**PC 41:2**

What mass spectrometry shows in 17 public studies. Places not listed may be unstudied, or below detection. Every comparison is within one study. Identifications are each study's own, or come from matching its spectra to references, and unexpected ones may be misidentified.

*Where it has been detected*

- blood plasma (Homo sapiens)	2 studies
- sciatic nerve (Mus musculus)	2 studies
- medulla (Mus musculus)	2 studies
- midbrain (Mus musculus)	2 studies
- pons (Mus musculus)	2 studies
- thalamus (Mus musculus)	2 studies
- skeletal muscle (Danio rerio)	1 study
- Huh7 cells (Homo sapiens)	1 study
- 22Rv1 cells (Homo sapiens)	1 study
- A375 cells (Homo sapiens)	1 study
- MIA PaCa-2 cells (Homo sapiens)	1 study
- ear skin (Mus musculus)	1 study
- small intestine (Mus musculus)	1 study
- blood plasma (Mus musculus)	1 study
- kidney (Mus musculus)	1 study
- cerebral cortex (Mus musculus)	1 study
- cerebellum (Mus musculus)	1 study
- hippocampus (Mus musculus)	1 study
- hypothalamus (Mus musculus)	1 study
- olfactory bulb (Mus musculus)	1 study
- basal ganglia (Mus musculus)	1 study
- liver (Mus musculus)	1 study
- brain (Mus musculus)	1 study
- blood plasma (Rattus norvegicus)	1 study
- distal colon (Rattus norvegicus)	1 study
- blood serum (Rattus norvegicus)	1 study
- hippocampus (Rattus norvegicus)	1 study
- lung (Rattus norvegicus)	1 study

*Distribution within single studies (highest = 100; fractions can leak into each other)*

- Mus musculus: medulla 100, pons 93, thalamus 83, midbrain 57, down to hippocampus 23

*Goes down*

- retina of mice; db/db diabetic vs db/m control: 2.1-fold (n=10)

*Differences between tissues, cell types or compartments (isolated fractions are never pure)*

- brain regions of 92-week-old wild-type C57BL/6N mice; cerebellum vs cerebral cortex: 1.8-fold higher (n=16)